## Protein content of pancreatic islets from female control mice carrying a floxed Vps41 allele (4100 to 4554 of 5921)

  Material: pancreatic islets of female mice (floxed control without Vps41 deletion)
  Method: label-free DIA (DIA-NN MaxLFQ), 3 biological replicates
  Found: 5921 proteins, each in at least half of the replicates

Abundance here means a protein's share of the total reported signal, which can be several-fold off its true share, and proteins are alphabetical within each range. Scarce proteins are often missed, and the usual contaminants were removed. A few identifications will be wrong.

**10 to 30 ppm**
gene	name
0610012G03Rik	RIKEN cDNA 0610012G03 gene
1700037H04Rik	RIKEN cDNA 1700037H04 gene
Aamp	Angio-associated migratory protein
Abcb8	Mitochondrial potassium channel ATP-binding subunit
Acad11	Acyl-CoA dehydrogenase family member 11
Acsf2	Medium-chain acyl-CoA ligase ACSF2, mitochondrial
Acsl6	Long-chain-fatty-acid--CoA ligase 6
Adam9	Disintegrin and metalloproteinase domain-containing protein 9
Adarb1	Double-stranded RNA-specific editase 1
Adss1	Adenylosuccinate synthetase isozyme 1
Agap1	Arf-GAP with GTPase, ANK repeat and PH domain-containing protein 1
Ahctf1	Protein ELYS
Akap10	A-kinase anchor protein 10, mitochondrial
Akap8	A-kinase anchor protein 8
Akap8l	A-kinase anchor protein 8-like
Akt1	RAC-alpha serine/threonine-protein kinase
Alg12	Dol-P-Man:Man(7)GlcNAc(2)-PP-Dol alpha-1,6-mannosyltransferase
Anapc1	Anaphase-promoting complex subunit 1
Angel2	Protein angel homolog 2
Ankib1	Ankyrin repeat and IBR domain-containing protein 1
Araf	Serine/threonine-protein kinase A-Raf
Arih2	E3 ubiquitin-protein ligase ARIH2
Arl5a	ADP-ribosylation factor-like protein 5A
Armt1	Damage-control phosphatase ARMT1
Arsk	Arylsulfatase K
Arvcf	Splicing regulator ARVCF
Atg4c	Cysteine protease ATG4C
Atp1a2	Sodium/potassium-transporting ATPase subunit alpha-2
Atp1b2	Sodium/potassium-transporting ATPase subunit beta-2
B4galt3	Beta-1,4-galactosyltransferase 3
Bbs7	BBSome complex member BBS7
Bcl2l1	Bcl-2-like protein 1
Bnip3l	BCL2/adenovirus E1B 19 kDa protein-interacting protein 3-like
Brd2	Bromodomain-containing protein 2
Ca8	Carbonic anhydrase-related protein
Cadm4	Cell adhesion molecule 4
Camk1d/Camk1	Calcium/calmodulin-dependent protein kinase type 1D
Camkmt	Calmodulin-lysine N-methyltransferase
Camsap3	Calmodulin-regulated spectrin-associated protein 3
Card19	Caspase recruitment domain-containing protein 19
Carmil1	F-actin-uncapping protein LRRC16A
Cask	Peripheral plasma membrane protein CASK
Castor2	Cytosolic arginine sensor for mTORC1 subunit 2
Cavin3	Caveolae-associated protein 3
Cbfb	Core-binding factor subunit beta
Ccny	Cyclin-Y
Cdc40	Pre-mRNA-processing factor 17
Cdc42bpa	Serine/threonine-protein kinase MRCK alpha
Cdh5	Cadherin-5
Cdk12/Cdk13	Cyclin-dependent kinase 12
Ceacam1	Cell adhesion molecule CEACAM1
Cers6	Ceramide synthase 6
Ces1d	Carboxylesterase 1D
Chst12	Carbohydrate sulfotransferase 12
Ciao3	Cytosolic iron-sulfur assembly component 3
Clcn3	H(+)/Cl(-) exchange transporter 3
Cntfr	Ciliary neurotrophic factor receptor subunit alpha
Cntn1	Contactin-1
Commd1	COMM domain-containing protein 1
Coq6	Ubiquinone biosynthesis monooxygenase COQ6, mitochondrial
Cox17	Cytochrome c oxidase copper chaperone
Cox7a2l	Cytochrome c oxidase subunit 7A2-like, mitochondrial
Cpped1	Serine/threonine-protein phosphatase CPPED1
Custos	Protein CUSTOS
Cux1	Homeobox protein cut-like 1
Cxadr	Coxsackievirus and adenovirus receptor homolog
Cxxc1	CXXC-type zinc finger protein 1
Cyld	Ubiquitin carboxyl-terminal hydrolase CYLD
D3Ertd751e	UPF0462 protein C4orf33 homolog
D630039A03Rik	RIKEN cDNA D630039A03 gene
Dap3	Small ribosomal subunit protein mS29
Dcakd	Dephospho-CoA kinase domain-containing protein
Dcun1d5	DCN1-like protein 5
Ddx18	ATP-dependent RNA helicase DDX18
Diaph2	Protein diaphanous homolog 2
Dimt1	Dimethyladenosine transferase
Dmd	Dystrophin
Dnajb12	DnaJ homolog subfamily B member 12
Dph6	Diphthine--ammonia ligase
Dusp28	Dual specificity phosphatase 28
Dync1i1	Cytoplasmic dynein 1 intermediate chain 1
Dync2h1	Cytoplasmic dynein 2 heavy chain 1
Efemp2	EGF-containing fibulin-like extracellular matrix protein 2
Ei24	Etoposide-induced protein 2.4
Eif2ak2	Interferon-induced, double-stranded RNA-activated protein kinase
Eif4e3	Eukaryotic translation initiation factor 4E type 3
Eloa	Elongin-A
Epb41	Protein 4.1
Epm2aip1	EPM2A-interacting protein 1
Exosc1	Exosome complex component CSL4
Exosc7	Exosome complex exonuclease RRP42
F5	Coagulation factor V
Fam50a	Protein FAM50A
Fbxo21	F-box only protein 21
Fgl2	Fibroleukin
Filip1	Filamin-A-interacting protein 1
Foxk1	Forkhead box protein K1
Frk	Tyrosine-protein kinase FRK
Fuca2	Plasma alpha-L-fucosidase
Gabpa	GA-binding protein alpha chain
Galnt12	Polypeptide N-acetylgalactosaminyltransferase 12
Gatb	Glutamyl-tRNA(Gln) amidotransferase subunit B, mitochondrial
Gba2	Non-lysosomal glucosylceramidase
Gcc1	GRIP and coiled-coil domain-containing protein 1
Ggcx	Vitamin K-dependent gamma-carboxylase
Gigyf1	GRB10-interacting GYF protein 1
Gm45062	UMAP1-MVP12-associated (UMA) domain-containing 1
Gorab	RAB6-interacting golgin
Gpr180	Integral membrane protein GPR180
Gprasp2	G-protein coupled receptor-associated sorting protein 2
Grcc10	Protein C10
Grwd1	Glutamate-rich WD repeat-containing protein 1
Hacd2	Very-long-chain (3R)-3-hydroxyacyl-CoA dehydratase 2
Hace1	E3 ubiquitin-protein ligase HACE1
Hdac3	Histone deacetylase 3
Hddc2	5'-deoxynucleotidase HDDC2
Heatr1	HEAT repeat-containing 1
Hemk2	Methyltransferase HEMK2
Hepacam2	HEPACAM family member 2
Hgsnat	Heparan-alpha-glucosaminide N-acetyltransferase
Hmgcs2	Hydroxymethylglutaryl-CoA synthase, mitochondrial
Hook2	Protein Hook homolog 2
Hspa14	Heat shock 70 kDa protein 14
Hykk	Hydroxylysine kinase
Hypk	Huntingtin-interacting protein K
Icam2	Intercellular adhesion molecule 2
Ifitm2	Interferon-induced transmembrane protein 2
Ift70a1/Ift70b	Intraflagellar transport protein 70A1
Ift74	Intraflagellar transport protein 74 homolog
Igfbp5	Insulin-like growth factor-binding protein 5
Igtp	Immunity-related GTPase family M protein 3
Ikbkg	NF-kappa-B essential modulator
Il1r1	Interleukin-1 receptor type 1
Ilvbl	2-hydroxyacyl-CoA lyase 2
Inmt	Indolethylamine N-methyltransferase
Inppl1	Phosphatidylinositol 3,4,5-trisphosphate 5-phosphatase 2
Ints8	Integrator complex subunit 8
Ints9	Integrator complex subunit 9
Irf2bp1	Interferon regulatory factor 2-binding protein 1
Itch	E3 ubiquitin-protein ligase Itchy
Itgb2	Integrin beta-2
Kdelr1	ER lumen protein-retaining receptor 1
Kdsr	3-ketodihydrosphingosine reductase
Kif3b	Kinesin-like protein KIF3B
Kif5c	Kinesin heavy chain isoform 5C
Kpna2	Importin subunit alpha-1
Kpna4	Importin subunit alpha-3
Lactb	Serine beta-lactamase-like protein LACTB, mitochondrial
Lama2	Laminin subunit alpha-2
Leo1	RNA polymerase-associated protein LEO1
Letmd1	LETM1 domain-containing protein 1
Lgals8	Galectin-8
Lpin1	Phosphatidate phosphatase LPIN1
Lratd2	LRAT domain-containing 1
Lum	Lumican
Map7d2	MAP7 domain-containing protein 2
Max	Protein max
Mcf2l	Guanine nucleotide exchange factor DBS
Mcmbp	Mini-chromosome maintenance complex-binding protein
Mdm1	Nuclear protein MDM1
Med30	Mediator of RNA polymerase II transcription subunit 30
Mef2d	Myocyte-specific enhancer factor 2D
Mettl1	tRNA (guanine-N(7)-)-methyltransferase
Mgst3	Glutathione S-transferase 3, mitochondrial
Mipep	Mitochondrial intermediate peptidase
Mknk1	MAP kinase-interacting serine/threonine-protein kinase 1
Mocs3	Adenylyltransferase and sulfurtransferase MOCS3
Mrpl1	Large ribosomal subunit protein uL1m
Mrpl32	Large ribosomal subunit protein bL32m
Mrpl40	Large ribosomal subunit protein mL40
Mrpl41	Large ribosomal subunit protein mL41
Mrpl46	Large ribosomal subunit protein mL46
Mrpl53	Large ribosomal subunit protein mL53
Mrpl55	Large ribosomal subunit protein mL55
Msrb2	Methionine-R-sulfoxide reductase B2, mitochondrial
Mta1	Metastasis-associated protein MTA1
Mta3	Metastasis-associated protein MTA3
Mterf2	Transcription termination factor 2, mitochondrial
Mtif2	Translation initiation factor IF-2, mitochondrial
Mtmr6	Phosphatidylinositol-3,5-bisphosphate 3-phosphatase MTMR6
Mvk	Mevalonate kinase
Myadm	Myeloid-associated differentiation marker
Myo1d	Unconventional myosin-Id
Naa20	N-alpha-acetyltransferase 20
Naip2	Baculoviral IAP repeat-containing protein 1b
Neil2	Endonuclease 8-like 2
Nmi	N-myc-interactor
Nob1	RNA-binding protein NOB1
Nsdhl	Sterol-4-alpha-carboxylate 3-dehydrogenase, decarboxylating
Nup188	Nucleoporin NUP188
Nup37	Nucleoporin Nup37
Nvl	Nuclear valosin-containing protein-like
Oplah	5-oxoprolinase
Osbpl10	Oxysterol-binding protein-related protein 10
Ostf1	Osteoclast-stimulating factor 1
Otud4	OTU domain-containing protein 4
Otulin	Ubiquitin thioesterase otulin
P10404	MLV-related proviral Env polyprotein
Parp4	Protein mono-ADP-ribosyltransferase PARP4
Pbld2	Phenazine biosynthesis-like domain-containing protein 2
Pbrm1	Protein polybromo-1
Pcdhga5	Protocadherin gamma A5
Pcm1	Pericentriolar material 1 protein
Pcmtd2	Protein-L-isoaspartate O-methyltransferase domain-containing protein 2
Pdcl3	Phosducin-like protein 3
Pdzk1ip1	PDZK1-interacting protein 1
Pes1	Pescadillo homolog
Pex1	Peroxisomal ATPase PEX1
Pex3	Peroxisomal biogenesis factor 3
Pggt1b	Geranylgeranyl transferase type-1 subunit beta
Phax	Phosphorylated adapter RNA export protein
Phf14	PHD finger protein 14
Pip4k2a	Phosphatidylinositol 5-phosphate 4-kinase type-2 alpha
Plcb1	1-phosphatidylinositol 4,5-bisphosphate phosphodiesterase beta-1
Plpp1	Phospholipid phosphatase 1
Pnliprp2	Pancreatic lipase-related protein 2
Poglut3	Protein O-glucosyltransferase 3
Polb	DNA polymerase beta
Pold1	DNA polymerase delta catalytic subunit
Polr1c	DNA-directed RNA polymerases I and III subunit RPAC1
Pop1	Processing of 1, ribonuclease P/MRP family, (S. cerevisiae)
Ppm1f	Protein phosphatase 1F
Ppp1r11	E3 ubiquitin-protein ligase PPP1R11
Ppp1r21	Protein phosphatase 1 regulatory subunit 21
Ppp2r1b	Serine/threonine-protein phosphatase 2A 65 kDa regulatory subunit A beta isoform
Prkd2	Serine/threonine-protein kinase D2
Ptpra	Receptor-type tyrosine-protein phosphatase alpha
Q3TQI7	Splicing factor C9orf78 homolog
Rab43	Ras-related protein Rab-43
Ralgapa1	Ral GTPase-activating protein subunit alpha-1
Rap1gds1	Rap1 GTPase-GDP dissociation stimulator 1
Rasa3	Ras GTPase-activating protein 3
Rbbp5	Retinoblastoma-binding protein 5
Rbm6	RNA-binding motif protein 6
Resp18	Regulated endocrine-specific protein 18
Ring1	E3 ubiquitin-protein ligase RING1
Riok3	Serine/threonine-protein kinase RIO3
Rnf31	E3 ubiquitin-protein ligase RNF31
Rpap3	RNA polymerase II-associated protein 3
Rpp30	Ribonuclease P protein subunit p30
Rsf1	Remodeling and spacing factor 1
Rsrc2	Arginine/serine-rich coiled-coil protein 2
Sdsl	Serine dehydratase-like
Sema4b	Semaphorin-4B
Sf3b5	Splicing factor 3B subunit 5
Sh3gl2	Endophilin-A1
Slc25a10	Mitochondrial dicarboxylate carrier
Slc25a36	Solute carrier family 25 member 36
Slc4a1	Band 3 anion transport protein
Slc4a1ap	Solute carrier family 4 (anion exchanger), member 1, adaptor protein
Slc9a6	Sodium/hydrogen exchanger 6
Smad4	Mothers against decapentaplegic homolog 4
Smpd4	Sphingomyelin phosphodiesterase 4
St3gal1	CMP-N-acetylneuraminate-beta-galactosamide-alpha-2,3-sialyltransferase 1
Stam	Signal transducing adapter molecule 1
Stambp	STAM-binding protein
Stk24	Serine/threonine-protein kinase 24
Stk3/Stk4	Serine/threonine-protein kinase 3
Stk38l	Serine/threonine-protein kinase 38-like
Stx17	Syntaxin-17
Swap70	Switch-associated protein 70
Syf2	Pre-mRNA-splicing factor SYF2
Syngr3	Synaptogyrin-3
Syt1	Synaptotagmin-1
Sytl1	Synaptotagmin-like protein 1
Sytl5	Synaptotagmin-like protein 5
Tars3	Threonine--tRNA ligase 2, cytoplasmic
Tax1bp1	Tax1-binding protein 1 homolog
Tbc1d20	TBC1 domain family member 20
Tbc1d22a	TBC1 domain family member 22A
Tbc1d5	TBC1 domain family member 5
Tbcel	Tubulin-specific chaperone cofactor E-like protein
Tdrp	Testis development-related protein
Tex264	Testis-expressed protein 264 homolog
Thap11	THAP domain-containing protein 11
Thoc3	THO complex subunit 3
Timm17b	Mitochondrial import inner membrane translocase subunit Tim17-B
Timmdc1	Complex I assembly factor TIMMDC1, mitochondrial
Tlk1	Serine/threonine-protein kinase tousled-like 1
Tmed1	Transmembrane emp24 domain-containing protein 1
Tmem186	Transmembrane protein 186
Tmem41b	Transmembrane protein 41B
Tmod1	Tropomodulin-1
Tomm40l	Mitochondrial import receptor subunit TOM40B
Top3b	DNA topoisomerase 3-beta-1
Tprg1l	Tumor protein p63-regulated gene 1-like protein
Tradd	Tumor necrosis factor receptor type 1-associated DEATH domain protein
Trappc9	Trafficking protein particle complex subunit 9
Trmu	Mitochondrial tRNA-specific 2-thiouridylase 1
Trub1	Pseudouridylate synthase TRUB1
Tubgcp3	Gamma-tubulin complex component 3
Ubap2	Ubiquitin-associated protein 2
Ube2q1	Ubiquitin-conjugating enzyme E2 Q1
Urb2	URB2 ribosome biogenesis 2 homolog (S. cerevisiae)
Urm1	Ubiquitin-related modifier 1
Usp19	Ubiquitin carboxyl-terminal hydrolase 19
Virma	Protein virilizer homolog
Vps39	Vam6/Vps39-like protein
Vps50	Syndetin
Wdr45b	WD repeat domain phosphoinositide-interacting protein 3
Wdr48	WD repeat-containing protein 48
Wnt4	Protein Wnt-4
Zc3h4	Zinc finger CCCH domain-containing protein 4
Znfx1	NFX1-type zinc finger-containing protein 1

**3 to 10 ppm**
symbol	protein_name
Aamdc	Mth938 domain-containing protein
Abitram	Protein Abitram
Acsl3	Fatty acid CoA ligase Acsl3
Adgrg1	Adhesion G-protein coupled receptor G1
Arap1	Arf-GAP with Rho-GAP domain, ANK repeat and PH domain-containing protein 1
Arhgap12	Rho GTPase-activating protein 12
Atp2b2	Plasma membrane calcium-transporting ATPase 2
Atpaf1	ATP synthase mitochondrial F1 complex assembly factor 1
Bag4	BAG family molecular chaperone regulator 4
Bbs1	BBSome complex member BBS1
Bbs2	BBSome complex member BBS2
Bcar1	Breast cancer anti-estrogen resistance protein 1
Ca10	Carbonic anhydrase-related protein 10
Calcoco1	Calcium-binding and coiled-coil domain-containing protein 1
Capn5	Calpain-5
Carnmt1	Carnosine N-methyltransferase
Cars2	Probable cysteine--tRNA ligase, mitochondrial
Chchd5	Coiled-coil-helix-coiled-coil-helix domain-containing protein 5
Chd8	Chromodomain-helicase-DNA-binding protein 8
Chm	Rab proteins geranylgeranyltransferase component A 1
Clip2	CAP-Gly domain-containing linker protein 2
Ctif	CBP80/20-dependent translation initiation factor
Ctnnd2	Catenin delta-2
Ctss	Cathepsin S
Cyb5d2	Neuferricin
Cyth2	Cytohesin-2
Dcun1d2	DCN1-like protein 2
Dido1	Death-inducer obliterator 1
Dock11	Dedicator of cytokinesis protein 11
Dtnbp1	Dysbindin
Elac2	Zinc phosphodiesterase ELAC protein 2
Erc1	ELKS/Rab6-interacting/CAST family member 1
Exosc2	Exosome complex component RRP4
Ext2	Exostosin-2
Far1	Fatty acyl-CoA reductase 1
Fig4	Polyphosphoinositide phosphatase
Fmo5	Flavin-containing monooxygenase 5
Fndc3b	Fibronectin type III domain-containing protein 3B
Fosb	Protein FosB
Fto	Alpha-ketoglutarate-dependent dioxygenase FTO
Fut8	Alpha-(1,6)-fucosyltransferase
Gdap2	Ganglioside-induced differentiation-associated protein 2
Gid8	Glucose-induced degradation protein 8 homolog
Gm10639	Glutathione S-transferase
Gpr89	Golgi pH regulator
Gprc5c	G-protein coupled receptor family C group 5 member C
Hcls1	Hematopoietic lineage cell-specific protein
Ift20	Intraflagellar transport protein 20 homolog
Ift81	Intraflagellar transport protein 81 homolog
Igkc	Immunoglobulin kappa constant
Ip6k1	Inositol hexakisphosphate kinase 1
Isg20	Interferon-stimulated gene 20 kDa protein
Itgb5	Integrin beta-5
Jmjd8	JmjC domain-containing protein 8
Las1l	Ribosomal biogenesis protein LAS1L
Lbh	Protein LBH
Lgmn	Legumain
Lyz2	Lysozyme C-2
Mad2l1	Mitotic spindle assembly checkpoint protein MAD2A
Mafa	Transcription factor MafA
Map3k4	Mitogen-activated protein kinase kinase kinase 4
Med15	Mediator of RNA polymerase II transcription subunit 15
Mprip	Myosin phosphatase Rho-interacting protein
Mrpl11	Large ribosomal subunit protein uL11m
Mrps15	Small ribosomal subunit protein uS15m
Mrps27	Small ribosomal subunit protein mS27
Mrps35	Small ribosomal subunit protein mS35
Mtfp1	Mitochondrial fission process protein 1
Mtrf1l	Peptide chain release factor 1-like, mitochondrial
Mvb12a	Multivesicular body subunit 12A
Nbea	Neurobeachin
Ncoa7	Nuclear receptor coactivator 7
Ndufaf5	Arginine-hydroxylase NDUFAF5, mitochondrial
Nifk	MKI67 FHA domain-interacting nucleolar phosphoprotein
Nop16	Nucleolar protein 16
Ntmt1	N-terminal Xaa-Pro-Lys N-methyltransferase 1
Nufip2	FMR1-interacting protein NUFIP2
Optn	Optineurin
P2rx4	P2X purinoceptor 4
Parp10	Protein mono-ADP-ribosyltransferase PARP10
Pbxip1	Pre-B-cell leukemia transcription factor-interacting protein 1
Pex6	Peroxisomal ATPase PEX6
Pgpep1	Pyroglutamyl-peptidase 1
Phf2	Lysine-specific demethylase PHF2
Pigt	GPI-anchor transamidase component PIGT
Pih1d1	PIH1 domain-containing protein 1
Pitpnm3	Membrane-associated phosphatidylinositol transfer protein 3
Plin3	Perilipin-3
Pnpla6	Patatin-like phospholipase domain-containing protein 6
Ppfibp1	Liprin-beta-1
Ppip5k1	Inositol hexakisphosphate and diphosphoinositol-pentakisphosphate kinase 1
Ppp4r1	Serine/threonine-protein phosphatase 4 regulatory subunit 1
Ptcd3	Small ribosomal subunit protein mS39
Ptpmt1	Phosphatidylglycerophosphatase and protein-tyrosine phosphatase 1
Ptrh1	Probable peptidyl-tRNA hydrolase
Pus7	Pseudouridylate synthase 7 homolog
Pxdn	Peroxidasin homolog
Q8WUR0	Protein C19orf12 homolog
Qrsl1	Glutamyl-tRNA(Gln) amidotransferase subunit A, mitochondrial
Rab3ip	Rab-3A-interacting protein
Rassf2	Ras association domain-containing protein 2
Rbbp6	E3 ubiquitin-protein ligase RBBP6
Rbm7	RNA-binding protein 7
Rdh13	Retinol dehydrogenase 13
Reep2	Receptor expression-enhancing protein 2
Rgl3	Ral guanine nucleotide dissociation stimulator-like 3
Rpap1	RNA polymerase II-associated protein 1
Rrp9	U3 small nucleolar RNA-interacting protein 2
Rundc1	RUN domain-containing protein 1
Sap130	Histone deacetylase complex subunit SAP130
Sars2	Serine--tRNA ligase, mitochondrial
Scn7a	Sodium channel protein type 7 subunit alpha
Septin6	Septin-6
Sgtb	Small glutamine-rich tetratricopeptide repeat-containing protein beta
Sh3kbp1	SH3 domain-containing kinase-binding protein 1
Sh3pxd2a	SH3 and PX domain-containing protein 2A
Slc25a16	Solute carrier family 25 member 16
Slc30a6	Zinc transporter 6
Smim8	Small integral membrane protein 8
Snrnp27	U4/U6.U5 small nuclear ribonucleoprotein 27 kDa protein
Snx15	Sorting nexin-15
Sorl1	Sortilin-related receptor
Sp1	Transcription factor Sp1
Srbd1	S1 RNA-binding domain-containing protein 1
St3gal6	Type 2 lactosamine alpha-2,3-sialyltransferase
Stx2	Syntaxin-2
Tamm41	Phosphatidate cytidylyltransferase, mitochondrial
Tmbim6	Bax inhibitor 1
Tmem59	Transmembrane protein 59
Tmem63c	Osmosensitive cation channel TMEM63C
Tmem87b	Transmembrane protein 87B
Tmlhe	Trimethyllysine dioxygenase, mitochondrial
Tmppe	Transmembrane protein with metallophosphoesterase domain
Tsen34	tRNA-splicing endonuclease subunit Sen34
Ttc9c	Tetratricopeptide repeat protein 9C
Ttpal	Alpha-tocopherol transfer protein-like
Uba7	Ubiquitin-like modifier-activating enzyme 7
Ube2j1	Ubiquitin-conjugating enzyme E2 J1
Ubl3	Ubiquitin-like protein 3
Ubp1	Upstream-binding protein 1
Ubr3	E3 ubiquitin-protein ligase UBR3
Unc119b	Protein unc-119 homolog B
Usp3	Ubiquitin carboxyl-terminal hydrolase 3
Vezf1	Vascular endothelial zinc finger 1
Wdr26	WD repeat-containing protein 26
Zbtb20	Zinc finger and BTB domain-containing protein 20
Zbtb7a	Zinc finger and BTB domain-containing protein 7A
Zgpat	Zinc finger CCCH-type with G patch domain-containing protein
Znf22	Zinc finger protein 22
Znf598	E3 ubiquitin-protein ligase ZNF598
Znf622	Cytoplasmic 60S subunit biogenesis factor ZNF622